Title: Equus caballus WASHC1 – WH2 domain-containing protein

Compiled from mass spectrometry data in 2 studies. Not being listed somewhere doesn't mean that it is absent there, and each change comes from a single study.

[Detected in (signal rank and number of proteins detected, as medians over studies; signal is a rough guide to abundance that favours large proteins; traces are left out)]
* myofibroblasts: #1700 of 3200 (1 study)
* superficial digital flexor tendon: #2800 of 4600 (1 study)
* deep digital flexor tendon: #2700 of 3900 (1 study)